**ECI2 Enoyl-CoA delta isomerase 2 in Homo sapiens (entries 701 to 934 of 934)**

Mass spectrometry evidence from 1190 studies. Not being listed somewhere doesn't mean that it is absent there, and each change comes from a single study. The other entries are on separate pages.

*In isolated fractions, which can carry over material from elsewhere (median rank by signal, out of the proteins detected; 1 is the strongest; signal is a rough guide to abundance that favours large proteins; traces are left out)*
- umbilical vein endothelial cells, mitochondria (Homo sapiens with Acinetobacter baumannii); no. 540 of 2600 (1 study)
- liver, RIPA-insoluble fraction; no. 450 of 1600 (1 study)
- HEK293T cells, lysosomes; no. 630 of 2700 (1 study)
- HAP1 cells, mitochondria; no. 640 of 2700 (1 study)
- engineered vascular tissue, ECM-enriched extract (guanidine); no. 1200 of 7800 (1 study)
- SHEP21N cells, membranes; no. 790 of 3200 (1 study)
- HEK293 cells, soluble fraction; no. 930 of 4300 (1 study)
- HEK293 cells, nucleoplasm; no. 860 of 3700 (2 studies, 770 to 960)
- engineered vascular tissue, soluble extract; no. 1300 of 8100 (1 study)
- foreskin fibroblasts, cytoplasm; no. 1100 of 5900 (1 study)
- fibroblasts, nucleus; no. 1200 of 6600 (1 study)
- HEK293T cells, microsomes; no. 1100 of 5600 (1 study)
- spinal cord, synaptoneurosomes; no. 1100 of 5500 (1 study)
- LAPC-4 cells, extracellular vesicles; no. 1200 of 5600 (1 study)
- fibroblasts, nucleus (Homo sapiens with Murine respirovirus); no. 1400 of 6600 (1 study)
- HCT116 cells, nucleus; no. 1100 of 3700 (2 studies, 770 to 1400)
- RPE1 cells, chromatin; no. 1200 of 4600 (1 study)
- metastatic melanoma tissue, extracellular vesicles; no. 1500 of 6000 (1 study)
- HEK293F cells, cytoplasm; no. 1500 of 5700 (1 study)
- K562 cells, NP-40-soluble fraction; no. 1500 of 5400 (1 study)
- IMR-90 cells, insoluble fraction; no. 2100 of 7300 (1 study)

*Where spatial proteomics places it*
- mitochondrion; MRC-5 cells, liver, SGBS adipocytes, THP-1 cells
- peroxisome; MRC-5 cells, fibroblasts, HEK293 cells, U2OS cells

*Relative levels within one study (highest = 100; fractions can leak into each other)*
- prostate cancer cell lines 100, pleura cancer cell lines 93, biliary tract cancer cell lines 69, liver cancer cell lines 50, down to haematopoietic and lymphoid cancer cell lines 24
- BT-549 cells 100, SK-BR-3 cells 60, LCC2 cells 59, HCC1569 cells 49, down to HCC70 cells 17
- HCC1419 cells 100, T47D cells 83, MDA-MB-157 cells 71, HCC38 cells 56, down to MCF7 cells 25
- MDA-MB-453 cells 100, MDA-MB-231 cells 92, BT-549 cells 75, SUM185PE cells 53, down to HCC2157 cells 24
- hepatocytes 100, Kupffer cells 12, hepatic stellate cells 4, liver sinusoidal endothelial cells 3
- RKO cells 100, induced pluripotent stem cells 83, HT-29 cells 11
- ECRF24 cells 100, ACHN cells 15, Caki-1 cells 14, Caki-2 cells 6
- KG-1a cells 100, UT-7 cells 79, NB4 cells 59, Kasumi-1 cells 56, down to OCI-AML2 cells 3
- BE-13 cells 100, COG-LL-355h cells 92, PEER cells 85, A3 cells 80, down to TANOUE cells 19
- COR-L24 cells 100, TT cells 78, KYSE-270 cells 44, SU.86.86 cells 21
- foreskin fibroblasts 100, embryonic stem cells 91
- HUVEC 100, induced pluripotent stem cells 39, iPSC-derived endothelial cells 28
- fractions of trophectoderm stem cells: nanovesicles 100, whole 45, extracellular vesicles 13
- Jurkat cells 100, HEK293T cells 76, SK-N-AS cells 38, CAL-33 cells 34
- RPE1 cells 100, U2OS cells 30, HCT116 cells 23, HEK293T cells 22
- PLC/PRF/5 cells 100, HepG2 cells 91, HLF cells 46, Hep3B cells 44, down to HuH-6 cells 11
- NCI-H2030 cells 100, K562 cells 44, Jurkat cells 40, A431 cells 37, down to MCF7 cells 9
- MIA PaCa-2 cells 100, Panc 10.05 cells 94, AsPC-1 cells 93, PANC-1 cells 65, down to HPAC cells 21
- LNCaP cells 100, HepG2 cells 63, GAMG cells 39, Jurkat cells 34, down to U2OS cells 4
- PLC/PRF/5 cells 100, HepG2 cells 91, HLF cells 46, Hep3B cells 44, down to Huh-6 cells 11
- astrocytes membranes 100, GIN31 cells membranes 60, GIN8 cells membranes 50, GIN28 cells membranes 38
- pancreatic stellate cells 100, PANC-1 and stellate cell co-culture 55, PANC-1 cells 39
- ES-2 cells 100, A2780 cells 11, SK-OV-3 cells 11, JHOC-5 cells 9, down to NIH:OVCAR-3 cells 2
- fractions of neural stem cells: cytosol 100, whole 87, nucleus 31
- K562 cells 100, MOLM-16 cells 88, NOMO-1 cells 31
- fractions of HEK293T cells: SEC61b-positive ER membrane vesicles 100, microsomes 49, whole 36
- fractions of MDA-MB-231 cells: motile vesicles 100, blebbisomes 39, large extracellular vesicles 7, small extracellular vesicles 3

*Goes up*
- 6 Gy irradiation (48 h) vs untreated, in PBRM1 knockout cells, in human 1BR3-hTERT immortalized fibroblasts: 1.4-fold (n=2)
- 22Rv1 prostate cancer cells vs benign RWPE-1 cells, both in MEM, in human 22Rv1 prostate cancer cells vs human RWPE-1 benign prostate epithelial cells: 3.1-fold (n=3)
- ITM2B knockdown vs control, in migrasomes purified from human 786-O renal carcinoma cells: 1.5-fold (n=3)
- cortical organoids (IDMA medium) vs undifferentiated iPSCs, in 10-week cortical organoids differentiated from human induced pluripotent stem cells vs human induced pluripotent stem cells (UCLiOO017-A-1 line): 1.9-fold (n=3)
- cortical organoids (BrainPhys medium) vs undifferentiated iPSCs, in 10-week cortical organoids differentiated from human induced pluripotent stem cells vs human induced pluripotent stem cells (UCLiOO017-A-1 line): 1.9-fold (n=3)
- STM METTL3 inhibitor vs DMSO, in cultured human cells: 1.3-fold (n=4)
- 60 days of differentiation vs undifferentiated stem cells, in human neocortex-derived neuroepithelial stem cell cultures: 2.1-fold (n=3)
- 90 days of differentiation vs undifferentiated stem cells, in human neocortex-derived neuroepithelial stem cell cultures: 5.5-fold (n=3)
- 120 days of differentiation vs undifferentiated stem cells, in human neocortex-derived neuroepithelial stem cell cultures: 2.3-fold (n=2)
- rosiglitazone vs solvent control, in adipocytes differentiated in culture from stromal vascular fraction cells of human subcutaneous adipose tissue: 3.3-fold (n=7)
- gefitinib-resistant HCC827/GR vs parental HCC827, in human HCC827 lung adenocarcinoma cells: 1.9-fold (n=3)
- MRPS27 knockout vs wild type, in human HEK293 cells: 1.7-fold (n=4)
- MRPS31 knockout vs wild type, in human HEK293 cells: 2.3-fold (n=4)
- day 12 of hepatogenic differentiation vs day 0 undifferentiated, in human induced pluripotent stem cells undergoing hepatogenic differentiation: 2.5-fold (n=4)
- day 12 of HC3X differentiation vs day 0 undifferentiated, in human induced pluripotent stem cells undergoing hepatogenic differentiation: 5.5-fold (n=4)
- day 20 of HC3X differentiation vs day 0 undifferentiated, in human induced pluripotent stem cells undergoing hepatogenic differentiation: 7.1-fold (n=4)
- venetoclax-azacitidine resistant subline vs parental, in human HL-60 acute myeloid leukemia cells: 2.6-fold (n=4)
- narciclasine (24 h) vs DMSO, in human HMC3 microglial cells: 1.6-fold (n=3)
- Torin2 (24 h) vs DMSO, in human HMC3 microglial cells: 1.7-fold (n=3)
- miR-940 overexpression vs control pre-miR transfection, in human HT-1080 fibrosarcoma cells: 1.6-fold (n=4)
- PSTK knockout vs wild type, in human HT-1080 cells: 2.2-fold (n=5)
- PSTK knockout vs wild type, both treated with BSO, in human HT-1080 cells: 2.6-fold (n=5)
- replicative senescent vs proliferative, both ATP-supplemented, in NP-40-insoluble fraction of human IMR90 lung fibroblasts: 1.6-fold (n=4)
- induced hepatocytes vs iPSCs, both control, in induced hepatocytes differentiated from human iPSCs in culture vs human induced pluripotent stem cells: 5.6-fold (n=5)
- day 60 vs day 5 of maturation, wild type, in human iPSC-derived cardiomyocytes: 6.3-fold (n=3)
- day 5 vs day 3 of doxycycline-induced NGN3 differentiation, in human NGN3-inducible iPSC-derived neurons (NGN3m line) differentiated in culture: 2.1-fold (n=3)
- day 13 of differentiation vs day 0 iPSCs, in human Ff-I01 iPSCs differentiated into hepatocyte-like cells in 2D culture: 2.6-fold (n=3)
- day 17 of differentiation vs day 0 iPSCs, in human Ff-I01 iPSCs differentiated into hepatocyte-like cells in 2D culture: 6.4-fold (n=2)
- day 21 of differentiation vs day 0 iPSCs, in human Ff-I01 iPSCs differentiated into hepatocyte-like cells in 2D culture: 4.3-fold (n=3)
- ATP6V1E1 knockdown vs non-targeting control, in lysosomes isolated by Lyso-IP from human K562 CRISPRi cells (total lysosomal extract): 1.3-fold (n=3)
- imatinib-resistant ImR vs parental K562, both drug-free, in human K562 chronic myeloid leukemia cells and their imatinib-resistant derivative ImR: 2.2-fold (n=4)
- differentiation day 3 (72 h) vs proliferating myoblasts (day -1), in immortalized human KM155C25 skeletal muscle satellite cells: 1.3-fold (n=3)
- differentiation day 4 (96 h) vs proliferating myoblasts (day -1), in immortalized human KM155C25 skeletal muscle satellite cells: 1.4-fold (n=3)
- hepatocellular carcinoma vs intrahepatic cholangiocarcinoma on normal liver, in fresh-frozen tumour tissue from patients with liver or bile duct cancers: 3.6-fold (n=6)
- LNCaP prostate cancer cells vs benign RWPE-1 cells, both in MEM, in human LNCaP prostate cancer cells vs human RWPE-1 benign prostate epithelial cells: 4.8-fold (n=3)
- 10 nM R1881 vs ethanol vehicle, in human LNCaP cells grown in charcoal-stripped serum medium: 1.7-fold (n=3)
- compound T (48 h) vs DMSO, in human LNCaP cells: 1.6-fold (n=3)
- CL1-5 cell line vs CL1-0 cell line, in membrane proteins from human lung adenocarcinoma cell lines: 1.7-fold (n=3)
- co-culture with neural progenitor cells vs spheroids alone, in human MCF-7 breast cancer cells FACS-sorted from 3D spheroids: 1.9-fold (n=4)
- STARD7 shRNA knockdown vs control shRNA, in human MCF7 breast cancer cells: 1.5-fold (n=3)
- cisplatin-resistant vs cisplatin-sensitive, in human MDA-MB-231 triple-negative breast cancer cells: 1.6-fold (n=3)
- palbociclib (7 days) vs DMSO, in serum-containing medium, in human MDA-MB-231 breast cancer cells: 1.7-fold (n=2)
- palbociclib (7 days) vs DMSO, serum-free medium for the last 24 h, in human MDA-MB-231 breast cancer cells: 1.7-fold (n=3)
- radioresistant vs parental (radiosensitive), in human MDA-MB-231 triple-negative breast cancer cells: 2.2-fold (n=3)
- CAF-induced MDSC vs immature dendritic cells, in monocyte-derived myeloid cells from healthy human blood donors: quantified only in CAF-induced MDSC (n=3)
- IGF1 supplementation vs none, day 10 of differentiation, in primary human myotubes differentiated in culture from skeletal muscle myoblasts in serum-free medium: 1.6-fold (n=4)
- day 59 duct-like organoids vs day 13 pancreatic progenitors, in pancreatic cells differentiated in vitro from human embryonic stem cell line HUES8: 1.4-fold (n=3)
- 500 nM brequinar (7 days) vs DMSO, in human PaTu-8902 pancreatic cancer cells: 1.5-fold (n=3)
- 5 uM brequinar (7 days) vs DMSO, in human PaTu-8902 pancreatic cancer cells: 1.6-fold (n=3)
- 5 uM brequinar (24 h) vs DMSO, in human PaTu-8988T pancreatic cancer cells: 1.5-fold (n=3)
- PC3 prostate cancer cells vs benign RWPE-1 cells, both in MEM, in human PC3 prostate cancer cells vs human RWPE-1 benign prostate epithelial cells: 4.5-fold (n=3)
- day 8 vs day 0 of neuronal induction, 2D culture, in human ReNcell neural stem cells differentiated into neurons: 1.7-fold (n=2)
- day 18 vs day 0 of neuronal induction, 2D culture, in human ReNcell neural stem cells differentiated into neurons: 3.1-fold (n=2)
- day 3 vs day 0 of neuronal induction, 3D culture, in human ReNcell neural stem cells differentiated into neurons: 1.4-fold (n=2)
- day 8 vs day 0 of neuronal induction, 3D culture, in human ReNcell neural stem cells differentiated into neurons: 1.7-fold (n=2)
- day 18 vs day 0 of neuronal induction, 3D culture, in human ReNcell neural stem cells differentiated into neurons: 2-fold (n=2)
- enlarged cells vs contact-inhibited cells, both in palbociclib for 6 days, in human RPE1 cells arrested in G1 with palbociclib: 1.8-fold (n=3)
- FLCN knockout vs FLCN wild-type, in human RPTEC/TERT1 renal proximal tubular epithelial cells: 1.7-fold (n=3)
- retinoic acid in 10% FBS for 6 days vs undifferentiated, in human SH-SY5Y neuroblastoma cells: 1.8-fold (n=3)
- differentiation for 10 days vs undifferentiated, wild type, in human SH-SY5Y neuroblastoma cells: 2.1-fold (n=3)
- long-term endurance training vs untrained, in men, in vastus lateralis skeletal muscle of adult men: 1.4-fold (n=9)
- long-term endurance training vs untrained, in women, in vastus lateralis skeletal muscle of adult women: 1.4-fold (n=8)
- FB23-2 (8 µM, 24 h) vs DMSO, in patient-derived SU-DIPGXIII diffuse midline glioma cells: 2-fold (n=3)
- hypoxia vs normoxia, both at pH 6.4, in human SW1222 colorectal cancer cells: 2.3-fold (n=3)
- acidic pH 6.4 vs pH 7.4, both in hypoxia, in human SW1222 colorectal cancer cells: 1.7-fold (n=3)
- chronic vs acute stimulation at day 8, in in vitro stimulated primary human T cells: 2.5-fold (n=3)
- hypospermatogenesis vs obstructive azoospermia with normal spermatogenesis, in formalin-fixed paraffin-embedded testis biopsies from men with azoospermia: 4.4-fold (n=9)
- Sertoli cell only syndrome vs obstructive azoospermia with normal spermatogenesis, in formalin-fixed paraffin-embedded testis biopsies from men with azoospermia: 4.5-fold (n=9)
- PMA-differentiated M0 macrophages vs undifferentiated THP-1 monocytes, in PMA-differentiated human THP-1 macrophages vs human THP-1 cells: 2.5-fold (n=3)
- 2% DMSO vs N2B27 medium without DMSO, in human naive pluripotent stem cells differentiated in 2D culture toward trophectoderm: 2.4-fold
- H2O2 (60 min) vs untreated, in chromatin fraction of human U2OS cells: 1.9-fold (n=4)

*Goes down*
- osteogenic induction for 14 days vs growth medium (day 0), mock control cells, in human ASC/TERT1 adipose-derived mesenchymal stem cells carrying an empty vector: 1.5-fold (n=3)
- osteogenic induction for 14 days vs growth medium (day 0), control shRNA cells, in human ASC/TERT1 adipose-derived mesenchymal stem cells carrying a control shRNA vector: 1.7-fold (n=3)
- EBV infection (2 days) vs uninfected, in primary B cells isolated from human peripheral blood and cultured: 1.7-fold (n=3)
- EBV infection (4 days) vs uninfected, in primary B cells isolated from human peripheral blood and cultured: 1.9-fold (n=3)
- EBV infection (7 days) vs uninfected, in primary B cells isolated from human peripheral blood and cultured: 1.5-fold (n=3)
- EBV infection (14 days) vs uninfected, in primary B cells isolated from human peripheral blood and cultured: 1.3-fold (n=3)
- EBV infection (28 days) vs uninfected, in primary B cells isolated from human peripheral blood and cultured: 1.5-fold (n=3)
- hESC-macrophage engraftment vs no macrophages, day 3, in engineered cardiac microtissues from human embryonic stem cell-derived cardiomyocytes and fibroblasts: 1.6-fold (n=7)
- hESC-macrophage engraftment vs no macrophages, day 14, in engineered cardiac microtissues from human embryonic stem cell-derived cardiomyocytes and fibroblasts: 1.7-fold (n=9)
- primary colorectal cancer tumour vs normal colon tissue, in formalin-fixed paraffin-embedded tissue from colorectal cancer patients: 3.9-fold (n=16)
- colorectal cancer tumor vs adjacent normal tissue, in colon tissue from colorectal cancer patients: 1.8-fold (n=45)
- colorectal cancer vs adenoma, in colorectal carcinoma tissue vs colorectal adenoma tissue: 1.9-fold (n=30)
- 14 days of differentiation (PBS) vs undifferentiated, in human neural stem cells differentiated in culture for 14 days vs human neural stem cells in culture: 1.5-fold (n=3)
- DAP5 shRNA knockdown vs non-targeting shRNA, in human H9 embryonic stem cells grown on Matrigel after passage on mouse feeder fibroblasts: 1.8-fold (n=4)
- invasive carcinoma vs FOXJ1-negative epithelium, in laser-microdissected epithelial cells from human fallopian tube lesions and high-grade serous carcinoma: 1.9-fold (n=6)
- LYSET knockout vs wild type, in lysosomes purified from human HEK293T cells: 11-fold (n=3)
- HNF4A DNA-binding domain deletion vs wild type, at day 9, in hepatic progenitor cells (day 9 of differentiation) derived from human embryonic stem cells: 5.7-fold (n=4)
- HNF4A DNA-binding domain deletion vs wild type, at day 16, in immature hepatocytes (day 16 of differentiation) derived from human embryonic stem cells: 12-fold (n=4)
- day 7 vs day 0 of differentiation, in human imBMEP-A immortalized bone marrow erythroid progenitor cells: 1.8-fold (n=8)
- day 7 of neuronal induction vs undifferentiated iPSCs, in human iPSC-derived cells carrying doxycycline-inducible NGN2, cultured feeder-free: 2.1-fold (n=3)
- day 14 of neuronal induction vs undifferentiated iPSCs, in human iPSC-derived cells carrying doxycycline-inducible NGN2, cultured feeder-free: 2-fold (n=3)
- day 3 of neuronal differentiation vs undifferentiated iPSCs, in human KOLF2.1J iPSCs differentiated into neurons in culture: 1.7-fold (n=5)
- day 7 of neuronal differentiation vs undifferentiated iPSCs, in human KOLF2.1J iPSCs differentiated into neurons in culture: 2.1-fold (n=5)
- day 10 of neuronal differentiation vs undifferentiated iPSCs, in human KOLF2.1J iPSCs differentiated into neurons in culture: 2.5-fold (n=5)
- day 14 of neuronal differentiation vs undifferentiated iPSCs, in human KOLF2.1J iPSCs differentiated into neurons in culture: 3.3-fold (n=5); this study has 2 more such comparisons
- day 1 vs day 0 of doxycycline-induced NGN3 differentiation, in human NGN3-inducible iPSC-derived neurons (NGN3m line) differentiated in culture: 1.7-fold (n=3)
- day 3 vs day 0 of doxycycline-induced NGN3 differentiation, in human NGN3-inducible iPSC-derived neurons (NGN3m line) differentiated in culture: 1.6-fold (n=3)
- day 4 of differentiation vs day 0 iPSCs, in human Ff-I01 iPSCs differentiated into hepatocyte-like cells in 2D culture: 2.6-fold (n=2)
- day 7 of differentiation vs day 0 iPSCs, in human Ff-I01 iPSCs differentiated into hepatocyte-like cells in 2D culture: 2.1-fold (n=3)
- day 9 of differentiation vs day 0 iPSCs, in human Ff-I01 iPSCs differentiated into hepatocyte-like cells in 2D culture: 1.8-fold (n=3)
- chronic BRAF-inhibitor resistant vs parental, both DMSO-treated, in human K029A melanoma cells: 1.8-fold (n=3)
- chromophobe renal cell carcinoma tumour vs adjacent healthy kidney tissue, in adjacent non-tumour kidney tissue from patients with chromophobe renal cell carcinoma: 4.1-fold (n=10)
- day 34 vs day 22 of differentiation, in kidney organoids differentiated from human induced pluripotent stem cells: 1.7-fold (n=3)
- hepatocellular carcinoma tumor vs adjacent non-tumor tissue, in liver tissue from patients with hepatocellular carcinoma: 1.6-fold (n=124)
- hepatocellular carcinoma tumor vs matched adjacent non-tumor tissue, in liver tissue of hepatocellular carcinoma patients: 2-fold (n=8)
- lymphocyte-rich hepatocellular carcinoma vs adjacent normal tissue, in formalin-fixed paraffin-embedded liver tissue from patients with hepatocellular carcinoma: 1.6-fold (n=13)
- severe alcohol-related hepatitis vs healthy liver, in RIPA-soluble protein fraction of human liver tissue: 2.2-fold (n=11)
- severe alcohol-related hepatitis vs alcohol-related cirrhosis, in RIPA-soluble protein fraction of human liver tissue: 1.8-fold (n=12)
- severe alcohol-related hepatitis vs healthy liver, in RIPA-insoluble protein fraction of human liver tissue: 2.3-fold (n=11)
- severe alcohol-related hepatitis vs alcohol-related cirrhosis, in RIPA-insoluble protein fraction of human liver tissue: 2.2-fold (n=11)
- long-term estrogen-deprived (LTED) vs parental, both serum-starved and unstimulated, in human MCF7 breast cancer cells: 3.5-fold (n=3)
- tamoxifen-resistant (TAMR) vs parental, both serum-starved and unstimulated, in human MCF7 breast cancer cells: 5.1-fold (n=3)
- long-term estrogen-deprived (LTED) cells in their own estrogen-free medium vs parental cells in normal medium, in human MCF7 breast cancer cells: 3.9-fold (n=3)
- tamoxifen-resistant (TAMR) cells with 4-hydroxytamoxifen vs parental cells in normal medium, in human MCF7 breast cancer cells: 2.9-fold (n=3)
- long-term estrogen deprivation vs parental regular medium, in human MCF7 breast cancer cells: 3.6-fold (n=3)
- formalin-fixed paraffin-embedded vs fresh frozen preservation, in WHO grade I meningioma tumour tissue from patients: 1.6-fold (n=8)
- day 10 vs day 1 of differentiation, without IGF1, in primary human myotubes differentiated in culture from skeletal muscle myoblasts in serum-free medium: 1.6-fold (n=4)
- DNMT3L knockout vs wild type, in chromatin-enriched fraction of human H9 naive pluripotent stem cells: 2-fold (n=3)
- pancreatoblastoma vs normal, in formalin-fixed paraffin-embedded pancreas tissue from people: 3.3-fold (n=9)
- pancreatic ductal adenocarcinoma vs normal, in formalin-fixed paraffin-embedded pancreas tissue from people: 5.3-fold (n=9)
- pancreatoblastoma vs acinar cell carcinoma, in formalin-fixed paraffin-embedded pancreas tissue from people: 2.6-fold (n=10)
- long-term zinc treatment vs untreated, in human PC-3 prostate cancer cells: 5-fold (n=3)
- TBC1D20 knockout vs wild type, in human RPE1 cells: 1.5-fold (n=3)
- retinoic acid (7 days) vs vehicle, in human SH-SY5Y neuroblastoma cells: quantified only in vehicle 7 d (n=3)
- 4 days vs 0 min of differentiation, in human pluripotent stem cells differentiating into cerebral organoids: 1.8-fold (n=4)
- 8 days vs 0 min of differentiation, in human pluripotent stem cells differentiating into cerebral organoids: 1.4-fold (n=4)

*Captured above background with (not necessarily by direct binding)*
- calnexin-HA pull-down vs untagged-cell pull-down, mock-infected, in anti-HA pull-downs of ER-enriched post-mitochondrial fractions from human A549 cells: quantified only in CNX-HA mock (n=6)
- TMEM192-HA Lyso-IP of wild type cells vs cells without HA tag, in anti-HA Lyso-IP from human ARPE19 cells: 2.7-fold (n=4)
- mEGFP-STXBP5 VAMP-like domain pull-down vs mEGFP alone, in GFP-nanobody pull-downs from human endothelial cells expressing mEGFP-tagged proteins: 2.6-fold (n=3)
- FLAG-ACAD11 pull-down vs empty vector control pull-down, in anti-FLAG pull-downs from human HEK293 cells: 2.3-fold (n=5)
- MTS-APEX2 labelling pull-down vs negative control, in streptavidin pull-downs of biotin-labelled proteins from human HEK293 cells expressing mitochondrial matrix-targeted APEX2: 8.7-fold (n=3)
- K57A-Rlig1 pull-down vs bead control, unstressed cells, in pull-downs with recombinant K57A-Rlig1 from lysates of human HEK293 Rlig1-knockout cells vs pull-downs with beads alone from lysates of human HEK293 Rlig1-knockout cells: quantified only in K57A-Rlig1 (n=3)
- anti-TOMM20 antibody vs control IgG, in antibody-guided proximity-labeling pull-downs from human HEK293T cells: 6.9-fold (n=3)
- Strep-tagged ubiquitin pull-down vs empty beads, in Strep-Tactin pull-downs from human HEK293T whole cell extract: 10-fold (n=3)
- FLAG-USP19 pull-down vs FLAG-MXRA8 pull-down, in anti-FLAG pull-downs from human HEK293T cells: 2.9-fold (n=4)
- ER-tag anti-HA IP vs control-tag IP, in human HEK293T cells expressing EMC3-mScarlet epitope-tag constructs: 120-fold (n=3)
- FOXA1-BioID vs GFP-BioID, in streptavidin pull-downs of BioID fusions from human LNCaP cells: 3.6-fold (n=3)
- Flag-UBL3 pull-down vs Flag-UBL3 C113/114A mutant pull-down, in anti-FLAG pull-downs from human MDA-MB-231 cells: quantified only in Flag-UBL3 (n=3)
- biotin-labelled surface pull-down vs no-biotin control, in surface-biotinylated proteins from human NCH82 glioblastoma cells: quantified only in NCH82 biotin (n=3)
- endocytosed biotinylated capture vs control capture, hypoxia, in streptavidin pull-downs from patient-derived glioblastoma culture U3017MG: quantified only in Endocytosed hypoxia (n=3)
- OB-b3 probe vs parent compound OB-b alone, in streptavidin-type (NeutrAvidin) enrichment of probe-labelled proteins from human SJSA-1 cells: quantified only in probe (n=4)
- NS4B BioID vs negative control, in BioID proximity-labelled proteins from human T-REx HEK293 cells: 5.9-fold (n=4)
- GFP-VPS4a pull-down vs GFP control pull-down, in anti-GFP pull-downs from human U2OS cells: quantified only in VPS4a bait (n=3)
- biotin-labelled surface pull-down vs no-biotin control, in surface-biotinylated proteins from human U-87 MG glioblastoma cells: quantified only in U87 biotin (n=3)

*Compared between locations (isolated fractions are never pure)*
- embryonal carcinoma cells vs foreskin fibroblasts, in Homo sapiens: quantified only in Fibroblasts (n=3)
- late vs early endosomes, infected without amphotericin B, in Homo sapiens A549 cells: 2.7-fold lower (n=3)
- density fraction 4 (endo-lysosomal-enriched EVs) vs fraction 1 (plasma membrane-enriched EVs), in extracellular vesicles isolated by density gradient from postmortem brain tissue of individuals with Alzheimer's disease: 1.7-fold lower (n=8)
- density fraction 7 (mitochondria-enriched EVs) vs fraction 4 (endo-lysosomal-enriched EVs), in extracellular vesicles isolated by density gradient from postmortem brain tissue of individuals with Alzheimer's disease: 2.8-fold higher (n=8)
- membrane/organelle fraction vs cytosol, resting cells, in Homo sapiens CD4+ T cells: 5-fold higher (n=3)
- isolated cerebral vessels vs bulk cortical tissue, in cortical brain tissue of healthy adult humans: 2-fold higher (n=4)
- nucleus vs cytoplasm in mock-infected cells, in Homo sapiens cultured cells: 6.4-fold lower (n=4)
- FOXJ1-positive vs FOXJ1-negative epithelium, in laser-microdissected epithelial cells from human fallopian tube lesions and high-grade serous carcinoma: 1.8-fold higher (n=25)
- fibroblasts vs embryonic stem cells, in Homo sapiens: 3.2-fold higher (n=3)
- fibroblasts vs iPSCs, in Homo sapiens: 1.5-fold higher (n=3)
- foreskin fibroblasts vs HS980 embryonic stem cells, in Homo sapiens: 1.4-fold higher (n=3)
- nuclear vs cytoplasmic fraction, mock-infected, in Homo sapiens foreskin fibroblasts: 3.4-fold lower (n=3)
- nuclear fraction vs cytoplasmic fraction, in Homo sapiens HEK293F cells: 4.3-fold lower (n=4)
- hepatic stellate cells vs hepatocytes, in Homo sapiens: 21-fold lower (n=3)
- HepG2 cells vs PH5CH hepatocytes, in Homo sapiens: 4-fold higher (n=3)
- HLE cells vs PH5CH hepatocytes, in Homo sapiens: 1.7-fold higher (n=3)
- HT-29 cells vs iPSCs, in Homo sapiens: 7.5-fold lower (n=3)
- HUVECs vs iPSCs, in Homo sapiens: 2.5-fold higher (n=3)
- 100,000 g pellet vs 10,000 g pellet, in extracellular vesicles from conditioned medium of human Jurkat cells: 3.5-fold lower (n=3)
- KURAMOCHI vs NIHOVCAR3 cells, in Homo sapiens: 4.3-fold higher (n=6)
- KURAMOCHI vs CAOV3 cells, in Homo sapiens: 2.4-fold higher (n=6)
- left atrium vs left ventricle, in human heart tissue biopsies from patients undergoing mitral valve surgery: 2.1-fold lower (n=3)
- CD44-negative GLAST-negative oligodendrocyte-like cells vs CD44-positive GLAST-positive astrocyte-like cells, in sorted cells of the IDH1-mutant astrocytoma-derived line LGG275 after growth factor withdrawal: 3.1-fold lower (n=3)
- liver sinusoidal endothelial cells vs hepatocytes, in Homo sapiens: 35-fold lower (n=3)
- MoVes vs small EVs, in extracellular vesicles from human MDA-MB-231 breast cancer cells: 36-fold higher (n=3)
- nucleus vs whole cell input, in human neural stem cells: 2.7-fold lower (n=4)
- nucleus vs cytosol, in human neural stem cells: 2.9-fold lower (n=4)
- hSYN1::dTomato+ neurons vs SOX2::EGFP+ progenitors at day 40, in Homo sapiens: 1.5-fold lower (n=3)
- hSYN1::dTomato+ neurons vs SOX2::EGFP+ progenitors at day 90, in Homo sapiens: 1.3-fold lower (n=3)
- hSYN1::dTomato+ neurons vs SOX2::EGFP+ progenitors at day 120, in Homo sapiens: 1.3-fold lower (n=3)
- islets vs exocrine tissue, non-pregnant, in Homo sapiens: 1.7-fold lower (n=6)
- SCC-25 cells vs HSC-6 cells, in Homo sapiens: 2.3-fold higher (n=3)
- type II vs type I fibers, before training, in Homo sapiens skeletal muscle: 1.9-fold lower (n=12)
- type II vs type I fibers, before training, in Homo sapiens skeletal muscle: 1.8-fold lower (n=12)
- fast-twitch vs slow-twitch fibers, before training, in Homo sapiens skeletal muscle fibers: 2.3-fold lower (n=5)
- extracellular vesicles vs whole cell lysate, in Homo sapiens trophectoderm stem cells: 3.3-fold lower (n=6)
- type 2 vs type 1 fibres, before training, in Homo sapiens: 1.8-fold lower (n=5)

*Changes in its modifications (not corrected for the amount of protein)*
- S126 phosphorylation (O75521): 10% serum (10 min) vs untreated, in human MIA PaCa-2 cells: 27-fold lower (n=4)
- T141 phosphorylation (O75521): 10% serum (10 min) vs untreated, in human HepG2 cells: 5.1-fold higher (n=4)